# Metal-binding protein (PP_2203) in Pseudomonas putida [Q88KT6]

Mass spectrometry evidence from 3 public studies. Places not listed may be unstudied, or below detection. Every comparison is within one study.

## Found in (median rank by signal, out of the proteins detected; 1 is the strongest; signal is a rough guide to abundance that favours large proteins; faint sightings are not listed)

cultured cells — #1800 of 2600 (3 studies, 1200 to 2000)

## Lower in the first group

0.5 uM PQQ vs DMSO, start-phase culture — Pseudomonas putida KT2440 cells — 1.5x (n=4)
50 uM PQQ vs DMSO, start-phase culture — Pseudomonas putida KT2440 cells — 1.8x (n=4)